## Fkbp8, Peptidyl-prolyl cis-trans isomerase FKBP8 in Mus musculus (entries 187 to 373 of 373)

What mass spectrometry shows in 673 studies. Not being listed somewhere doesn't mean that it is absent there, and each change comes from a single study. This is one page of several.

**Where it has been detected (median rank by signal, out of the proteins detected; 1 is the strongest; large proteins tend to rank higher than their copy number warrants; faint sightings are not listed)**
inhibitory forebrain neurons: #1800 of 3800 (1 study)
lens: #1600 of 3100 (2 studies, 1500 to 1700)
mast cells: #2400 of 6600 (1 study)
ovary: #2400 of 6900 (2 studies, 2300 to 2600)
stomach: #2700 of 8000 (2 studies, 2600 to 2800)
testis: #2200 of 5500 (8 studies, middle half 1900 to 2700)
spermatogonia: #2300 of 5900 (2 studies)
cortical cultures: #2000 of 4200 (1 study)
lineage-negative bone marrow cells: #1900 of 4000 (1 study)
Purkinje cells: #1600 of 2600 (1 study)
spermatocytes: #2500 of 7000 (1 study)
right atrium: #2300 of 5500 (2 studies, 1600 to 2900)
Pfa1 cells: #1900 of 4100 (1 study)
mIMCD-3 cells: #2200 of 5100 (2 studies, 1600 to 2800)
cortico-hippocampal neurons: #1900 of 3800 (1 study)
left atrium: #2200 of 5300 (2 studies, 1500 to 2900)
kidney: #2200 of 5100 (23 studies, middle half 1700 to 2400)
reprogrammed hepatocytes: #1900 of 3800 (1 study)
lung adenocarcinoma cells: #2300 of 5500 (1 study)
glomerular endothelial cells: #2000 of 4000 (1 study)
hippocampal graft (Homo sapiens with Mus musculus): #2700 of 7600 (1 study)
dentate gyrus granule cell layer: #1900 of 3700 (1 study)
motor cortex: #1400 of 2100 (1 study)
bone marrow inflammatory monocytes: #2600 of 6700 (1 study)
pancreatic islets: #2600 of 7200 (4 studies, 1900 to 3600)
proximal colon: #2400 of 5900 (1 study)
distal colon: #2400 of 6000 (1 study)
jejunum: #2300 of 5400 (3 studies, 940 to 3300)
aortic root: #1600 of 2400 (1 study)
1-cell embryo: #1600 of 2500 (1 study)
spinal cord stem cell cultures: #2200 of 4900 (1 study)
alveolar type 2 cells: #1900 of 3700 (1 study)
heart: #2100 of 4200 (21 studies, middle half 1800 to 2300)
primary hepatocytes: #2300 of 4900 (2 studies, 2000 to 2500)
lung: #2500 of 6000 (14 studies, middle half 2300 to 3000)
oocytes and preimplantation embryos: #1700 of 2600 (1 study)
Pfa1 embryonic fibroblasts: #1700 of 2800 (1 study)
bone marrow neutrophils: #2100 of 4000 (3 studies, 1700 to 2100)
C2C12 myotubes: #2000 of 3800 (3 studies, 1400 to 2000)
2-cell embryo: #1600 of 2200 (1 study)
CGR8 cells: #2600 of 6000 (1 study)
mesangial cells: #2000 of 3500 (1 study)
skin: #2500 of 5500 (2 studies, 1900 to 3100)
small cell lung cancer cells: #2500 of 5700 (1 study)
small intestine: #2800 of 6900 (1 study)
Hepa 1-6 cells: #2700 of 6100 (2 studies, 2600 to 2700)
cortical thymic epithelial cells: #1800 of 2900 (1 study)
sperm: #2300 of 4600 (2 studies, 1900 to 2700)
RAW264.7 cells (Mus musculus with Streptococcus suis): #1800 of 2800 (1 study)
mini-oocytes: #2700 of 6000 (1 study)
E0771 cells: #2700 of 6000 (1 study)
3T3-L1 adipocytes: #1900 of 3000 (1 study)
aorta: #2400 of 4600 (2 studies, 1900 to 2800)
pancreatic epithelial cells: #2600 of 5400 (1 study)
NIH-3T3 cells: #2500 of 4900 (7 studies, 1400 to 2800)
pancreas: #3100 of 7400 (2 studies, 2700 to 3400)
gastruloids: #2500 of 5000 (1 study)
podocytes: #2600 of 5500 (2 studies, 1600 to 3600)
iKras PDAC cells: #2600 of 5100 (1 study)
forebrain: #3200 of 7600 (1 study)
colon: #2300 of 3900 (7 studies, 1900 to 3500)
back skin: #2200 of 3600 (1 study)
lung neutrophils: #2400 of 4000 (2 studies, 2000 to 2700)
muscle: #2200 of 3500 (1 study)
alveolar macrophages: #2400 of 4000 (1 study)
ML-1 cells: #3200 of 7000 (1 study)
prostate: #2100 of 3100 (2 studies, 2000 to 2200)
Paneth cells: #2600 of 4600 (1 study)
sublingual gland: #2400 of 3900 (1 study)
skeletal muscle: #2500 of 4200 (6 studies, 1400 to 3200)
kidney medullary cells: #2500 of 4200 (1 study)
cortical cultures (Mus musculus with Human alphaherpesvirus 1): #2500 of 4100 (1 study)
midbrain: #2800 of 5100 (1 study)
pericytes: #2800 of 5000 (1 study)
naive CD8+ T cells: #2700 of 4700 (2 studies, 2600 to 2800)
Paneth cells (Mus musculus with Salmonella enterica): #2700 of 4600 (1 study)
preosteoclasts: #3000 of 5600 (1 study)
submandibular gland: #2500 of 3900 (1 study)
hepatoma cells: #3900 of 8600 (1 study)
glomeruli: #4200 of 9700 (1 study)
pelvis: #3700 of 6100 (1 study)
cancer-associated fibroblasts: #3500 of 5500 (1 study)
forearm bone: #3800 of 6400 (1 study)
femur: #4000 of 6200 (1 study)

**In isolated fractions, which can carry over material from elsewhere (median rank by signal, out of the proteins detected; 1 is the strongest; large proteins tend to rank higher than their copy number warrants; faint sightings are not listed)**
T-cell blasts, exosomes: #34 of 3100 (1 study)
T-cell blasts, T-cell immunological synaptosomes: #260 of 3300 (1 study)
prefrontal cortex, synaptic membranes: #290 of 3100 (1 study)
GT1-7 cells, light organelle pellet: #340 of 3500 (1 study)
striatum, synaptic membranes: #340 of 3000 (1 study)
hippocampus, synaptic membranes: #340 of 2900 (1 study)
bone marrow-derived dendritic cells, phagosomes: #350 of 2300 (1 study)
GT1-7 cells, mitochondria: #460 of 3400 (1 study)
hippocampus, autophagic vesicles: #360 of 1800 (1 study)
cerebellum, synaptic membranes: #490 of 3000 (1 study)
bone marrow, membranes: #830 of 8500 (1 study)
retina, membranes: #640 of 4200 (1 study)
frontal cortex, synaptosomes: #570 of 3000 (1 study)
intestine, integral membranes: #460 of 1900 (1 study)
C2C12 cells, nucleus: #980 of 5800 (1 study)
embryonic stem cells, nucleus: #1100 of 6700 (1 study)
hippocampus, synaptosomes: #850 of 3900 (4 studies, 320 to 1500)
brown adipocytes, mitochondria: #770 of 3200 (1 study)
intestinal organoids, mitochondria: #730 of 2700 (1 study)
brain, pericentric heterochromatin: #760 of 2800 (1 study)
brain, mitochondria: #800 of 3100 (1 study)
cortical neuron soma, soma: #1100 of 5800 (1 study)
cerebral cortex, synaptosomes: #1200 of 6400 (2 studies, 710 to 1600)
pluripotent stem cells, chromatin: #1100 of 5600 (1 study)
striatum, synaptosomes: #1300 of 7800 (1 study)
mesothelial cells, membranes: #1200 of 6000 (1 study)
brain, membranes: #980 of 3900 (3 studies, 960 to 1200)
C2C12 cells, cytoplasm: #1400 of 6900 (1 study)
J774 macrophages, light membranes: #920 of 3100 (1 study)
inferior colliculus, synaptosome-enriched P2 fraction: #1100 of 4700 (1 study)
brain and spinal cord, myelin: #1200 of 4400 (1 study)
brain microvessels, microvascular fragments: #1700 of 9100 (1 study)
small intestinal epithelial cells, membranes: #1600 of 6400 (1 study)
heart, membranes: #1400 of 4900 (1 study)
liver, cytoplasm: #1800 of 6600 (1 study)
liver, nuclear extract: #1800 of 6500 (1 study)
cerebral cortex, synaptoneurosomes: #2500 of 8600 (1 study)

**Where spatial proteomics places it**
mitochondrion: RAW264.7 cells

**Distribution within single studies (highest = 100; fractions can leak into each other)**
thymus 100, kidney 78, spleen 46, lung 40
blastocyst 100, late 1-cell embryo 79, MII oocytes 71, late 2-cell embryo 67, down to morula 40
dorsal root ganglion 100, dorsal spinal cord 50, paw skin 24, sciatic nerve 24
fractions of neural stem cells: nucleus 100, whole 67, cytosol 29

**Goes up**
primary B cells from mouse lymph nodes, activated in culture | LPS + IL-4 stimulation vs naive | 2.6× (n=3)
primary B cells from mouse lymph nodes | activated vs naive | 2.3× (n=3)
CD19+ B cells sorted from lymph nodes of adult C57BL/6 mice | LPS and IL-4 (24 h) vs naive | 2.3× (n=3)
B cells purified from lymph nodes of adult C57BL/6 mice | anti-CD40 (40 h) vs naive | 1.7× (n=3)
B cells purified from lymph nodes of adult C57BL/6 mice | anti-CD40 + IL-4 (40 h) vs naive | 2.6× (n=3)
B cells purified from lymph nodes of adult C57BL/6 mice | anti-IgM (40 h) vs naive | 2.5× (n=3)
B cells purified from lymph nodes of adult C57BL/6 mice | anti-IgM + anti-CD40 (40 h) vs naive | 2.3× (n=3); this study has 2 more such comparisons
blastocysts from C57BL/6J female x PWK/PhJ male mice, cultured in vitro from 8-cell embryos vs full-grown oocytes of C57BL/6J female mice | blastocyst vs full-grown oocyte | 1.7× (n=2)
mouse embryonic fibroblasts and early iPSC colonies during reprogramming with Yamanaka factors | CYLD-deficient vs wild-type, day 3 of reprogramming | 1.5× (n=3)
mouse embryonic fibroblasts and early iPSC colonies during reprogramming with Yamanaka factors | CYLD-deficient vs wild-type, day 4 of reprogramming | 1.6× (n=3)
mouse H2.35 liver epithelial cells | 10 µM remdesivir vs infected DMSO control | 1.7× (n=3)
ultrapure mitochondria isolated from hearts of 17-week-old mice | Ssbp1 knockout vs control | 1.5× (n=5)
mitochondria isolated from liver of adult C3H/HeJ mice | DEN-induced tumor vs saline-treated liver | 5.2× (n=8)
mitochondria isolated from liver of adult C3H/HeJ mice | DEN-induced tumor vs nontumor tissue of DEN-treated mice | 4.3× (n=9)
quiescent primary lung fibroblasts from mice, grown to confluence in culture | 32 °C vs 37 °C, both in 350 mOsm/l medium | 1.6× (n=2)
allograft tumors of mouse melanoma cells grown in C57BL/6 mice | Ndufs4 knockout vs non-targeting control | 1.8× (n=4)
naive CD4+ T cells purified from spleens of mice | 24 h activation with anti-CD3/CD28 vs resting, young mice | 1.8× (n=3)
oocytes isolated from mouse ovaries | postnatal day 5 vs day 2 | 1.7× (n=6)

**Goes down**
3T3-L1 adipocytes differentiated in culture | Lactobacillus reuteri lysate vs untreated, day 8 of differentiation | 1.6× (n=4)
mouse 661W photoreceptor-derived cells | 50 uM H2O2 for 12 h vs untreated | 1.4× (n=3)
mouse oocytes and preimplantation embryos | 8-cell embryo vs 4-cell embryo | 1.6× (n=3)
single pre-implantation mouse embryos | mTOR inhibitor (5 days) vs normal E4.5 | 2× (n=4)
single pre-implantation mouse embryos | FOXO inhibitor vs none, both with L-carnitine under mTOR inhibitor for 5 days | 1.6× (n=5)
brain of mice | aged vs postnatal day 25 | 2.2× (n=3)
decellularized extracellular matrix of colon from mice | DSS colitis day 80 vs healthy | 1.6× (n=5)
mouse Hepa1-6 hepatoma cells | 6-AN/Cys@ZIF-8 (24 h) vs untreated | 2.1× (n=4)
kidney of adult mice | unilateral ureteral obstruction vs sham operation | 2.2× (n=5)
liver of C57BL/6N-background mice | Apc/Smad4 intestinal cancer cachexia vs wild-type littermates, females | 1.5× (n=2)
liver of BALB/c nude mice | SEKI melanoma xenograft cachexia vs tumour-free controls, females | 1.3× (n=2)
livers of adult female mice after 24 h fasting | hepatocyte Tsc1 knockout with RagA GTP vs wild type | 1.5× (n=4)
quiescent primary lung fibroblasts from mice, grown to confluence in culture | 450 mOsm/l medium vs 350 mOsm/l control, both at 37 °C | 1.3× (n=2)
oocyte-like cells (mini-oocytes) induced in culture from mouse embryonic stem cells vs fully grown oocytes collected from ovaries of mice | 4F mini-oocytes (day 21) vs in vivo fully grown oocytes | 1.6× (n=3)
oocyte-like cells (mini-oocytes) induced in culture from mouse embryonic stem cells vs fully grown oocytes collected from ovaries of mice | 8F mini-oocytes (day 21) vs in vivo fully grown oocytes | 2.4× (n=3)
mouse NIH-3T3 fibroblasts | valinomycin with oleic acid vs valinomycin alone | 2.1× (n=3)
sorted male germ cells from mouse testis | round spermatids vs late diplotene spermatocytes | 1.6× (n=3)

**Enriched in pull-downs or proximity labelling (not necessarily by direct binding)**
affinity pull-downs from cultured mouse cells | TUBA4A pull-down vs GFP alone | 33× (n=8)
streptavidin pull-downs from L3-L5 dorsal root ganglia of adult mice fed biotin water | Advillin-Cre TurboID vs Cre-negative control, both given biotin water | 5.5× (n=8)
anti-FLAG pull-downs from Atg7 knockout mouse embryonic fibroblasts | ATG7(2) pull-down vs empty vector pull-down | 2.7× (n=3)
anti-HA pull-downs from neocortex of postnatal day 10 mice | Pdzd8-3xHA knock-in pull-down vs wild-type (untagged) pull-down | 10× (n=3)
Cplx4 peptide affinity purifications from detergent extracts of adult mouse retina | wild-type Cplx4 peptide pull-down vs SNARE-binding-deficient mutant Cplx4 peptide pull-down | 2× (n=6, technical repeats)
streptavidin pull-downs from ventral midbrain of adult mice with APEX2 expressed in dopaminergic neurons | APEX2 labeling vs APEX2-negative control | quantified only in VM APEX2 (n=4)

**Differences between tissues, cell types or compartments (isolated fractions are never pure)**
Mus musculus | dentate gyrus granule cells vs CA pyramidal cells | 1.7× lower (n=2)
Mus musculus | dorsal spinal cord vs dorsal root ganglia | 2× lower (n=6)
Mus musculus | kidney vs brain | 1.5× lower (n=2)
Mus musculus nuclear extract | kidney vs liver, ZT4 | 2.4× lower (n=3)
Mus musculus nuclear extract | kidney vs liver, ZT7 | 1.5× lower (n=3)
heart tissue of mice | left atrium vs left ventricle | 1.8× higher (n=3)
Mus musculus | lung vs kidney | 2.1× lower (n=3)
Mus musculus membranes | lung vs liver | 2.4× lower (n=3)
Mus musculus nuclear extract | lung vs liver, ZT10 | 2.3× lower (n=3)
mouse neural stem cells | nucleus vs cytosol | 3.3× higher (n=4)
Mus musculus | epithelial cell-enriched fraction vs whole jejunum tissue | 1.7× lower (n=9)
Mus musculus T-cell blasts | TIS vs parental cell lysate | 14× higher (n=3)
Mus musculus T-cell blasts | exosomes vs parental cell lysate | 170× higher (n=3)
Mus musculus T-cell blasts | TIS vs parental cell lysate | 25× higher (n=3)
Mus musculus T-cell blasts | exosomes vs parental cell lysate | 4.9× lower (n=3)
Mus musculus | thymus vs spleen | 1.9× higher (n=3)

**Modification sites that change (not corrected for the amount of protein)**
S286 phosphorylation (O35465): liver of mice | high-fat diet (vehicle) vs chow diet, both with insulin challenge | quantified only in chow insulin (n=7)
S3 phosphorylation (O35465): ULK1/ULK2 double knockout mouse embryonic fibroblasts | human ULK1 re-expression vs vector control, both starved in HBSS | 2.8× higher (n=5)
S348 phosphorylation (O35465): ULK1/ULK2 double knockout mouse embryonic fibroblasts | HBSS starvation (1 h) vs fed DMEM, in ULK1-re-expressing cells | 1.7× higher (n=5)
S348 phosphorylation (O35465): ULK1/ULK2 double knockout mouse embryonic fibroblasts | human ULK1 re-expression vs vector control, both starved in HBSS | 14× higher (n=5)